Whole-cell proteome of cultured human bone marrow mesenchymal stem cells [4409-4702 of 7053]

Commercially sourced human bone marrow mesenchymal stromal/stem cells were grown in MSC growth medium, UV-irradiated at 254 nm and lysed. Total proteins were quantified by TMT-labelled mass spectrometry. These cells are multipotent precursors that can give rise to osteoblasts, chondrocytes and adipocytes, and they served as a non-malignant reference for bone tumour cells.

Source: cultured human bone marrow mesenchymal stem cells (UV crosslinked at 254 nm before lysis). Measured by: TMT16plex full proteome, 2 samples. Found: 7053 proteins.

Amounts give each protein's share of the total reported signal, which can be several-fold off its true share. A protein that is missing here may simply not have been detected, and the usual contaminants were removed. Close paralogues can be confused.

| Rank | Gene | Name | Abundance (ppm) | Seen in |
| --- | --- | --- | --- | --- |
| 4409 | METTL8 | Methyltransferase-like protein 8 | 36 | 2/2 |
| 4410 | SLC7A1 | High affinity cationic amino acid transporter 1 | 36 | 2/2 |
| 4411 | SCAMP4 | Secretory carrier-associated membrane protein 4 | 35 | 2/2 |
| 4412 | PHF14 | PHD finger protein 14 | 35 | 2/2 |
| 4413 | DERPC | Decreased expression in renal and prostate cancer protein | 35 | 2/2 |
| 4414 | ANKRD28 | Serine/threonine-protein phosphatase 6 regulatory ankyrin repeat subunit A | 35 | 2/2 |
| 4415 | SAMD4A | Protein Smaug homolog 1 | 35 | 2/2 |
| 4416 | CSNK1G3 | Casein kinase I isoform gamma-3 | 35 | 2/2 |
| 4417 | PTGR3 | Prostaglandin reductase 3 | 35 | 2/2 |
| 4418 | WDR6 | WD repeat-containing protein 6 | 35 | 2/2 |
| 4419 | GCFC2 | Intron Large complex component GCFC2 | 35 | 2/2 |
| 4420 | RIC1 | Guanine nucleotide exchange factor subunit RIC1 | 35 | 2/2 |
| 4421 | NECAP1 | Adaptin ear-binding coat-associated protein 1 | 35 | 2/2 |
| 4422 | DLGAP4 | Disks large-associated protein 4 | 35 | 2/2 |
| 4423 | KNL1 | Outer kinetochore KNL1 complex subunit KNL1 | 35 | 2/2 |
| 4424 | NIT1 | Deaminated glutathione amidase | 35 | 2/2 |
| 4425 | SRPX | Sushi repeat-containing protein SRPX | 35 | 2/2 |
| 4426 | MORF4L1 | Mortality factor 4-like protein 1 | 35 | 2/2 |
| 4427 | HAUS4 | HAUS augmin-like complex subunit 4 | 35 | 2/2 |
| 4428 | RPL36AL | Ribosomal protein eL42-like | 35 | 2/2 |
| 4429 | SIAE | Sialate O-acetylesterase | 35 | 2/2 |
| 4430 | FLYWCH2 | FLYWCH family member 2 | 35 | 2/2 |
| 4431 | ARF6 | ADP-ribosylation factor 6 | 35 | 2/2 |
| 4432 | ECT2 | Protein ECT2 | 35 | 2/2 |
| 4433 | HEATR6 | HEAT repeat-containing protein 6 | 35 | 2/2 |
| 4434 | NEK1 | Serine/threonine-protein kinase Nek1 | 35 | 2/2 |
| 4435 | SPAG7 | Sperm-associated antigen 7 | 35 | 2/2 |
| 4436 | FARP2 | FERM, RhoGEF and pleckstrin domain-containing protein 2 | 35 | 2/2 |
| 4437 | LPAR1 | LPAR1 protein | 35 | 2/2 |
| 4438 | TIMM17B | Mitochondrial import inner membrane translocase subunit Tim17-B | 35 | 2/2 |
| 4439 | SNX30 | Sorting nexin-30 | 35 | 2/2 |
| 4440 | BCS1L | Mitochondrial chaperone BCS1 | 35 | 2/2 |
| 4441 | LRRC7 | Leucine-rich repeat-containing protein 7 | 35 | 2/2 |
| 4442 | PTS | 6-pyruvoyl tetrahydrobiopterin synthase | 35 | 2/2 |
| 4443 | SUSD5 | Sushi domain-containing protein 5 | 35 | 2/2 |
| 4444 | GFM2 | Ribosome-releasing factor 2, mitochondrial | 35 | 2/2 |
| 4445 | METTL9 | Methyltransferase-like protein 9 | 35 | 2/2 |
| 4446 | PCDHGC3 | Protocadherin gamma-C3 | 35 | 2/2 |
| 4447 | KPNA3 | Importin subunit alpha-4 | 35 | 2/2 |
| 4448 | GORAB | RAB6-interacting golgin | 35 | 2/2 |
| 4449 | ZNF330 | Zinc finger protein 330 | 35 | 2/2 |
| 4450 | RBMS1 | RNA-binding motif, single-stranded-interacting protein 1 | 35 | 2/2 |
| 4451 | A0A096LP75 | Protein LOC102723897 | 35 | 1/2 |
| 4452 | SFXN2 | Sideroflexin-2 | 35 | 2/2 |
| 4453 | COX6B1 | Cytochrome c oxidase subunit 6B1 | 35 | 2/2 |
| 4454 | GUF1 | Translation factor GUF1, mitochondrial | 35 | 2/2 |
| 4455 | ZFYVE21 | Zinc finger FYVE domain-containing protein 21 | 35 | 2/2 |
| 4456 | KIAA0430 | Meiosis arrest female protein 1 | 35 | 2/2 |
| 4457 | TSPYL1 | Testis-specific Y-encoded-like protein 1 | 34 | 2/2 |
| 4458 | EXT1 | Exostosin-1 | 34 | 2/2 |
| 4459 | NAA20 | N-acetyltransferase 5 (ARD1 homolog, S. cerevisiae), isoform CRA_a | 34 | 2/2 |
| 4460 | NR3C1 | Glucocorticoid receptor | 34 | 2/2 |
| 4461 | MACO1 | Macoilin | 34 | 2/2 |
| 4462 | APOBEC3C | DNA dC->dU-editing enzyme APOBEC-3C | 34 | 2/2 |
| 4463 | DSC2 | Desmocollin-2 | 34 | 2/2 |
| 4464 | LIX1L | LIX1-like protein | 34 | 2/2 |
| 4465 | HELZ | Probable helicase with zinc finger domain | 34 | 2/2 |
| 4466 | GZF1 | GDNF-inducible zinc finger protein 1 | 34 | 2/2 |
| 4467 | SLC4A2 | Anion exchange protein 2 | 34 | 2/2 |
| 4468 | SYNJ2BP-COX16 | Protein SYNJ2BP-COX16 | 34 | 2/2 |
| 4469 | PDXP | Chronophin | 34 | 2/2 |
| 4470 | B3GLCT | Beta-1,3-glucosyltransferase | 34 | 2/2 |
| 4471 | MED18 | Mediator of RNA polymerase II transcription subunit 18 | 34 | 2/2 |
| 4472 | DNPEP | Aspartyl aminopeptidase | 34 | 2/2 |
| 4473 | DYNLL1 | Dynein light chain 1, cytoplasmic | 34 | 2/2 |
| 4474 | SLC14A1 | Urea transporter 1 | 34 | 2/2 |
| 4475 | ZNF800 | Zinc finger protein 800 | 34 | 2/2 |
| 4476 | SPDL1 | Protein Spindly | 34 | 2/2 |
| 4477 | HAUS6 | HAUS augmin-like complex subunit 6 | 34 | 2/2 |
| 4478 | UBE2J1 | Ubiquitin-conjugating enzyme E2 J1 | 34 | 2/2 |
| 4479 | CHSY1 | Chondroitin sulfate synthase 1 | 34 | 2/2 |
| 4480 | TRAF3IP2 | E3 ubiquitin ligase TRAF3IP2 | 34 | 1/2 |
| 4481 | PJA2 | E3 ubiquitin-protein ligase Praja-2 | 34 | 2/2 |
| 4482 | CHD9 | Chromodomain-helicase-DNA-binding protein 9 | 34 | 2/2 |
| 4483 | EPB41L1 | Band 4.1-like protein 1 | 34 | 2/2 |
| 4484 | GULP1 | PTB domain-containing engulfment adapter protein 1 | 34 | 2/2 |
| 4485 | A0A087X0W7 | Acyl-coenzyme A thioesterase 2, mitochondrial | 34 | 1/2 |
| 4486 | HSPA2 | Heat shock-related 70 kDa protein 2 | 34 | 2/2 |
| 4487 | NDUFAF7 | Protein arginine methyltransferase NDUFAF7, mitochondrial | 34 | 2/2 |
| 4488 | NKIRAS2 | NF-kappa-B inhibitor-interacting Ras-like protein 2 | 34 | 2/2 |
| 4489 | SCLY | Selenocysteine lyase | 34 | 2/2 |
| 4490 | SYDE1 | Rho GTPase-activating protein SYDE1 | 34 | 2/2 |
| 4491 | UBN1 | Ubinuclein-1 | 34 | 2/2 |
| 4492 | SPATA20 | Spermatogenesis-associated protein 20 | 34 | 2/2 |
| 4493 | GUSB | Beta-glucuronidase | 34 | 2/2 |
| 4494 | RBM33 | RNA-binding protein 33 | 34 | 2/2 |
| 4495 | PUM2 | Pumilio homolog 2 | 34 | 2/2 |
| 4496 | TUSC3 | Tumor suppressor candidate 3 | 34 | 2/2 |
| 4497 | GMFB | Glia maturation factor beta | 34 | 2/2 |
| 4498 | PRMT9 | Protein arginine N-methyltransferase 9 | 34 | 2/2 |
| 4499 | PIP5K1C | Phosphatidylinositol 4-phosphate 5-kinase type-1 gamma | 34 | 2/2 |
| 4500 | MRPL33 | Large ribosomal subunit protein bL33m | 34 | 2/2 |
| 4501 | GPT2 | Alanine aminotransferase 2 | 34 | 2/2 |
| 4502 | BCAR3 | Breast cancer anti-estrogen resistance protein 3 | 33 | 2/2 |
| 4503 | ATP2B2 | Plasma membrane calcium-transporting ATPase 2 | 33 | 2/2 |
| 4504 | SAMD4B | Protein Smaug homolog 2 | 33 | 2/2 |
| 4505 | SLC38A5 | Sodium-coupled neutral amino acid transporter 5 | 33 | 2/2 |
| 4506 | MOSPD2 | Motile sperm domain-containing protein 2 | 33 | 2/2 |
| 4507 | HPS6 | BLOC-2 complex member HPS6 | 33 | 2/2 |
| 4508 | CCNK | Cyclin-K | 33 | 2/2 |
| 4509 | NKTR | NK-tumor recognition protein | 33 | 2/2 |
| 4510 | KCTD5 | BTB/POZ domain-containing protein KCTD5 | 33 | 2/2 |
| 4511 | GPATCH4 | G patch domain-containing protein 4 | 33 | 2/2 |
| 4512 | PLXDC2 | Plexin domain-containing protein 2 | 33 | 2/2 |
| 4513 | AKR1C2 | Aldo-keto reductase family 1 member C2 | 33 | 2/2 |
| 4514 | RGS3 | Regulator of G-protein signaling 3 | 33 | 2/2 |
| 4515 | RHOBTB3 | Rho-related BTB domain-containing protein 3 | 33 | 2/2 |
| 4516 | NR2F2 | COUP transcription factor 2 | 33 | 2/2 |
| 4517 | APOO | MICOS complex subunit | 33 | 2/2 |
| 4518 | NDUFAF4 | NADH dehydrogenase [ubiquinone] 1 alpha subcomplex assembly factor 4 | 33 | 2/2 |
| 4519 | NID2 | Nidogen-2 | 33 | 2/2 |
| 4520 | PI4K2B | Phosphatidylinositol 4-kinase type 2 beta | 33 | 2/2 |
| 4521 | TOP3A | DNA topoisomerase 3-alpha | 33 | 2/2 |
| 4522 | ATP6V0A2 | V-type proton ATPase 116 kDa subunit a 2 | 33 | 2/2 |
| 4523 | PAWR | PRKC apoptosis WT1 regulator protein | 33 | 2/2 |
| 4524 | ZNF787 | Zinc finger protein 787 | 33 | 2/2 |
| 4525 | CDCA8 | Borealin | 33 | 2/2 |
| 4526 | KRT19 | Keratin, type I cytoskeletal 19 | 33 | 2/2 |
| 4527 | RALGAPB | Ral GTPase-activating protein subunit beta | 33 | 2/2 |
| 4528 | UBL5 | Ubiquitin-like protein 5 | 33 | 2/2 |
| 4529 | COQ8B | Atypical kinase COQ8B, mitochondrial | 33 | 2/2 |
| 4530 | NHSL3 | NHS-like protein 3 | 33 | 2/2 |
| 4531 | TNIP1 | TNFAIP3-interacting protein 1 | 33 | 2/2 |
| 4532 | KAT7 | Histone acetyltransferase KAT7 | 33 | 2/2 |
| 4533 | TGS1 | Trimethylguanosine synthase | 33 | 2/2 |
| 4534 | ETS1 | Protein C-ets-1 | 33 | 2/2 |
| 4535 | TSR3 | 18S rRNA aminocarboxypropyltransferase | 33 | 2/2 |
| 4536 | IGFBP4 | Insulin-like growth factor-binding protein 4 | 33 | 2/2 |
| 4537 | HEBP2 | Heme-binding protein 2 | 33 | 2/2 |
| 4538 | BPHL | Serine hydrolase BPHL | 33 | 2/2 |
| 4539 | ARL8A | ADP-ribosylation factor-like protein 8A | 33 | 2/2 |
| 4540 | C2orf49 | Ashwin | 33 | 2/2 |
| 4541 | MTO1 | 5-taurinomethyluridine-[tRNA] synthase subunit MTO1, mitochondrial | 33 | 2/2 |
| 4542 | CDC42EP3 | Cdc42 effector protein 3 | 33 | 2/2 |
| 4543 | TOP3B | DNA topoisomerase | 33 | 2/2 |
| 4544 | XRCC4 | DNA repair protein XRCC4 | 33 | 2/2 |
| 4545 | SSH3 | Protein phosphatase Slingshot homolog 3 | 33 | 2/2 |
| 4546 | GPATCH11 | G patch domain-containing protein 11 | 33 | 2/2 |
| 4547 | TBC1D24 | TBC1 domain family member 24 | 33 | 2/2 |
| 4548 | PYM1 | Partner of Y14 and mago | 33 | 2/2 |
| 4549 | ATP13A3 | Polyamine-transporting ATPase 13A3 | 33 | 2/2 |
| 4550 | CD151 | Tetraspanin | 33 | 2/2 |
| 4551 | DDX51 | ATP-dependent RNA helicase DDX51 | 33 | 2/2 |
| 4552 | SBF2 | Myotubularin-related protein 13 | 33 | 2/2 |
| 4553 | PEF1 | Peflin | 33 | 2/2 |
| 4554 | NUDT1 | Oxidized purine nucleoside triphosphate hydrolase | 33 | 2/2 |
| 4555 | MED25 | Mediator of RNA polymerase II transcription subunit 25 | 32 | 2/2 |
| 4556 | AMPH | Amphiphysin | 32 | 2/2 |
| 4557 | HDAC6 | Protein deacetylase HDAC6 | 32 | 2/2 |
| 4558 | KPNA4 | Importin subunit alpha-3 | 32 | 2/2 |
| 4559 | PARP10 | Poly [ADP-ribose] polymerase | 32 | 2/2 |
| 4560 | JMY | Junction-mediating and -regulatory protein | 32 | 2/2 |
| 4561 | CWC25 | Pre-mRNA-splicing factor CWC25 homolog | 32 | 2/2 |
| 4562 | LUC7L3 | Luc7-like protein 3 | 32 | 2/2 |
| 4563 | SLC17A5 | Sialin | 32 | 2/2 |
| 4564 | CACTIN | Splicing factor Cactin | 32 | 2/2 |
| 4565 | VPS39 | Vam6/Vps39-like protein | 32 | 2/2 |
| 4566 | KRT7 | Keratin, type II cytoskeletal 7 | 32 | 2/2 |
| 4567 | TNFAIP8 | Tumor necrosis factor alpha-induced protein 8 | 32 | 2/2 |
| 4568 | NDUFB3 | NADH dehydrogenase [ubiquinone] 1 beta subcomplex subunit 3 | 32 | 2/2 |
| 4569 | TPST2 | Protein-tyrosine sulfotransferase 2 | 32 | 2/2 |
| 4570 | RAC1 | Ras-related C3 botulinum toxin substrate 1 | 32 | 2/2 |
| 4571 | PLEKHF2 | Pleckstrin homology domain-containing family F member 2 | 32 | 2/2 |
| 4572 | MFN1 | Mitofusin-1 | 32 | 2/2 |
| 4573 | TMCO1 | Transmembrane and coiled-coil domain-containing protein 1 | 32 | 2/2 |
| 4574 | BCKDK | Branched-chain alpha-ketoacid dehydrogenase kinase | 32 | 2/2 |
| 4575 | MT-ATP6 | ATP synthase F(0) complex subunit a | 32 | 2/2 |
| 4576 | KDM3A | Lysine-specific demethylase 3A | 32 | 2/2 |
| 4577 | FOSL2 | Fos-related antigen 2 | 32 | 2/2 |
| 4578 | AGPAT4 | 1-acyl-sn-glycerol-3-phosphate acyltransferase delta | 32 | 2/2 |
| 4579 | TRIM21 | E3 ubiquitin-protein ligase TRIM21 | 32 | 2/2 |
| 4580 | HIRIP3 | HIRA-interacting protein 3 | 32 | 2/2 |
| 4581 | MCRIP1 | Mapk-regulated corepressor-interacting protein 1 | 32 | 2/2 |
| 4582 | SLC20A2 | Sodium-dependent phosphate transporter 2 | 32 | 2/2 |
| 4583 | CISD3 | CDGSH iron-sulfur domain-containing protein 3, mitochondrial | 32 | 2/2 |
| 4584 | FNBP1L | Formin-binding protein 1-like | 32 | 2/2 |
| 4585 | ZNF451 | E3 SUMO-protein ligase ZNF451 | 32 | 2/2 |
| 4586 | NBEAL1 | Neurobeachin-like protein 1 | 32 | 2/2 |
| 4587 | NUDT12 | Peroxisomal NADH pyrophosphatase NUDT12 | 32 | 2/2 |
| 4588 | POP4 | Ribonuclease P protein subunit p29 | 32 | 2/2 |
| 4589 | SAP30 | Histone deacetylase complex subunit SAP30 | 32 | 2/2 |
| 4590 | EMC10 | ER membrane protein complex subunit 10 | 32 | 2/2 |
| 4591 | C15orf38-AP3S2 | Protein C15orf38-AP3S2 | 32 | 2/2 |
| 4592 | AGFG2 | Arf-GAP domain and FG repeat-containing protein 2 | 32 | 2/2 |
| 4593 | TOM1L1 | TOM1-like protein 1 | 32 | 2/2 |
| 4594 | CSNK1D | Casein kinase I isoform delta | 32 | 2/2 |
| 4595 | ATPAF1 | ATP synthase mitochondrial F1 complex assembly factor 1 | 32 | 2/2 |
| 4596 | STAT5B | Signal transducer and activator of transcription 5B | 32 | 2/2 |
| 4597 | TBL1X | F-box-like/WD repeat-containing protein TBL1X | 32 | 2/2 |
| 4598 | CCDC58 | Coiled-coil domain-containing protein 58 | 32 | 2/2 |
| 4599 | IAH1 | Isoamyl acetate-hydrolyzing esterase 1 homolog | 32 | 2/2 |
| 4600 | CLN5 | Ceroid-lipofuscinosis neuronal protein 5 | 31 | 2/2 |
| 4601 | KIF3B | Kinesin-like protein KIF3B | 31 | 2/2 |
| 4602 | BSDC1 | BSD domain-containing protein 1 | 31 | 2/2 |
| 4603 | SLC25A32 | Solute carrier family 25 member 32 | 31 | 2/2 |
| 4604 | TLK1 | Serine/threonine-protein kinase tousled-like 1 | 31 | 2/2 |
| 4605 | CAMK1 | Calcium/calmodulin-dependent protein kinase type 1 | 31 | 2/2 |
| 4606 | SERINC3 | Serine incorporator 3 | 31 | 2/2 |
| 4607 | MCRS1 | Microspherule protein 1 | 31 | 2/2 |
| 4608 | ACSS3 | Acyl-CoA synthetase short-chain family member 3, mitochondrial | 31 | 2/2 |
| 4609 | TRIM24 | Transcription intermediary factor 1-alpha | 31 | 2/2 |
| 4610 | CCNB2 | Cyclin B2 | 31 | 2/2 |
| 4611 | MIF | Macrophage migration inhibitory factor | 31 | 2/2 |
| 4612 | CTDNEP1 | CTD nuclear envelope phosphatase 1 | 31 | 2/2 |
| 4613 | HMG20A | High mobility group protein 20A | 31 | 2/2 |
| 4614 | TRAPPC1 | Trafficking protein particle complex subunit 1 | 31 | 2/2 |
| 4615 | ZC3H4 | Zinc finger CCCH domain-containing protein 4 | 31 | 2/2 |
| 4616 | KAT8 | Histone acetyltransferase KAT8 | 31 | 2/2 |
| 4617 | COL4A1 | Collagen alpha-1(IV) chain | 31 | 2/2 |
| 4618 | OBI1 | ORC ubiquitin ligase 1 | 31 | 2/2 |
| 4619 | SLC12A9 | Solute carrier family 12 member 9 | 31 | 2/2 |
| 4620 | ANKH | Mineralization regulator ANKH | 31 | 2/2 |
| 4621 | INPP5B | Type II inositol 1,4,5-trisphosphate 5-phosphatase | 31 | 2/2 |
| 4622 | CYLD | Ubiquitin carboxyl-terminal hydrolase CYLD | 31 | 2/2 |
| 4623 | RBBP9 | Putative hydrolase RBBP9 | 31 | 2/2 |
| 4624 | NUDCD2 | NudC domain-containing protein 2 | 31 | 2/2 |
| 4625 | CAMLG | Guided entry of tail-anchored proteins factor CAMLG | 31 | 2/2 |
| 4626 | STK17B | Serine/threonine-protein kinase 17B | 31 | 2/2 |
| 4627 | ZNF24 | Zinc finger protein 24 | 31 | 2/2 |
| 4628 | PRUNE2 | Protein prune homolog 2 | 31 | 2/2 |
| 4629 | TACO1 | Translational activator of cytochrome c oxidase 1 | 31 | 2/2 |
| 4630 | AKAP17A | A-kinase anchor protein 17A | 31 | 2/2 |
| 4631 | DAGLB | Sn1-specific diacylglycerol lipase beta | 31 | 2/2 |
| 4632 | UPF3B | Regulator of nonsense transcripts 3B | 31 | 2/2 |
| 4633 | PLEK2 | Pleckstrin-2 | 31 | 2/2 |
| 4634 | CCDC186 | Coiled-coil domain-containing protein 186 | 31 | 2/2 |
| 4635 | USP3 | Ubiquitin carboxyl-terminal hydrolase 3 | 31 | 2/2 |
| 4636 | CPTP | Ceramide-1-phosphate transfer protein | 31 | 2/2 |
| 4637 | ATF7 | Cyclic AMP-dependent transcription factor ATF-7 | 31 | 2/2 |
| 4638 | ZNF706 | Zinc finger protein 706 | 31 | 2/2 |
| 4639 | KBTBD4 | Kelch repeat and BTB domain-containing protein 4 | 31 | 2/2 |
| 4640 | CERS6 | Ceramide synthase 6 | 31 | 2/2 |
| 4641 | BBS7 | BBSome complex member BBS7 | 31 | 2/2 |
| 4642 | SMARCAL1 | SWI/SNF-related matrix-associated actin-dependent regulator of chromatin subfamily A-like protein 1 | 31 | 2/2 |
| 4643 | MGAT5 | Alpha-1,6-mannosylglycoprotein 6-beta-N-acetylglucosaminyltransferase A | 31 | 2/2 |
| 4644 | ANKRD13A | Ankyrin repeat domain-containing protein 13A | 31 | 2/2 |
| 4645 | GOLGA7 | Golgin subfamily A member 7 | 31 | 2/2 |
| 4646 | LENG1 | Leukocyte receptor cluster member 1 | 31 | 2/2 |
| 4647 | FIP1L1 | Pre-mRNA 3'-end-processing factor FIP1 | 31 | 2/2 |
| 4648 | NCBP2 | Nuclear cap-binding protein subunit 2 | 31 | 2/2 |
| 4649 | PRKD2 | Serine/threonine-protein kinase D2 | 30 | 2/2 |
| 4650 | ZNF532 | Zinc finger protein 532 | 30 | 2/2 |
| 4651 | GORASP2 | Golgi reassembly-stacking protein 2 | 30 | 2/2 |
| 4652 | EPPK1 | Epiplakin | 30 | 2/2 |
| 4653 | PXDC1 | PX domain-containing protein 1 | 30 | 2/2 |
| 4654 | PRTFDC1 | Phosphoribosyltransferase domain-containing protein 1 | 30 | 2/2 |
| 4655 | ADA | Adenosine deaminase | 30 | 2/2 |
| 4656 | RING1 | E3 ubiquitin-protein ligase RING1 | 30 | 2/2 |
| 4657 | ARHGAP31 | Rho GTPase-activating protein 31 | 30 | 2/2 |
| 4658 | LPCAT3 | Lysophospholipid acyltransferase 5 | 30 | 2/2 |
| 4659 | NEO1 | Neogenin | 30 | 2/2 |
| 4660 | VLDLR | Very low-density lipoprotein receptor | 30 | 2/2 |
| 4661 | ARSB | Arylsulfatase B | 30 | 2/2 |
| 4662 | TMEM11 | Transmembrane protein 11, mitochondrial | 30 | 2/2 |
| 4663 | ZCCHC3 | Zinc finger CCHC domain-containing protein 3 | 30 | 2/2 |
| 4664 | MELK | Maternal embryonic leucine zipper kinase | 30 | 2/2 |
| 4665 | G3V3Y1 | 15-oxoprostaglandin 13-reductase | 30 | 2/2 |
| 4666 | APC | Adenomatous polyposis coli protein | 30 | 2/2 |
| 4667 | SLC30A5 | Proton-coupled zinc antiporter SLC30A5 | 30 | 2/2 |
| 4668 | SPC24 | Kinetochore protein Spc24 | 30 | 2/2 |
| 4669 | PLIN2 | Perilipin-2 | 30 | 2/2 |
| 4670 | ZDHHC17 | Palmitoyltransferase ZDHHC17 | 30 | 2/2 |
| 4671 | CIZ1 | Cip1-interacting zinc finger protein | 30 | 2/2 |
| 4672 | CCDC59 | Thyroid transcription factor 1-associated protein 26 | 30 | 2/2 |
| 4673 | DMAC2L | ATP synthase subunit s, mitochondrial | 30 | 2/2 |
| 4674 | FAM32A | Protein FAM32A | 30 | 2/2 |
| 4675 | PPP6R2 | Serine/threonine-protein phosphatase 6 regulatory subunit 2 | 30 | 2/2 |
| 4676 | LZIC | Protein LZIC | 30 | 2/2 |
| 4677 | NDST1 | Bifunctional heparan sulfate N-deacetylase/N-sulfotransferase 1 | 30 | 2/2 |
| 4678 | CALM2 | Calmodulin | 30 | 2/2 |
| 4679 | NUBPL | Iron-sulfur cluster transfer protein NUBPL | 30 | 2/2 |
| 4680 | DSE | Dermatan-sulfate epimerase | 30 | 2/2 |
| 4681 | MED6 | Mediator of RNA polymerase II transcription subunit 6 | 30 | 2/2 |
| 4682 | EPM2AIP1 | EPM2A-interacting protein 1 | 30 | 2/2 |
| 4683 | CCDC91 | Coiled-coil domain-containing protein 91 | 30 | 2/2 |
| 4684 | LUC7L2 | Putative RNA-binding protein Luc7-like 2 | 30 | 2/2 |
| 4685 | PTBP3 | Polypyrimidine tract-binding protein 3 | 30 | 2/2 |
| 4686 | TIMP2 | Metalloproteinase inhibitor 2 | 30 | 2/2 |
| 4687 | ECM1 | Extracellular matrix protein 1 | 30 | 2/2 |
| 4688 | AP3M2 | AP-3 complex subunit mu-2 | 30 | 2/2 |
| 4689 | NFATC1 | Nuclear factor of activated T-cells, cytoplasmic 1 | 30 | 2/2 |
| 4690 | EPB41L5 | Band 4.1-like protein 5 | 30 | 2/2 |
| 4691 | FBXL18 | F-box/LRR-repeat protein 18 | 30 | 2/2 |
| 4692 | KTI12 | Protein KTI12 homolog | 30 | 2/2 |
| 4693 | STARD7 | StAR-related lipid transfer protein 7, mitochondrial | 30 | 2/2 |
| 4694 | TXNIP | Thioredoxin-interacting protein | 30 | 2/2 |
| 4695 | NTAN1 | Protein N-terminal asparagine amidohydrolase | 30 | 2/2 |
| 4696 | CHKB | Choline/ethanolamine kinase | 30 | 2/2 |
| 4697 | MADD | MAP kinase-activating death domain protein | 30 | 2/2 |
| 4698 | CRIPT | Cysteine-rich PDZ-binding protein | 30 | 2/2 |
| 4699 | MAGI3 | Membrane-associated guanylate kinase, WW and PDZ domain-containing protein 3 | 30 | 2/2 |
| 4700 | INA | Alpha-internexin | 30 | 2/2 |
| 4701 | C6orf203 | Mitochondrial transcription rescue factor 1 | 30 | 2/2 |
| 4702 | FBXL20 | F-box and leucine-rich repeat protein 20, isoform CRA_a | 30 | 2/2 |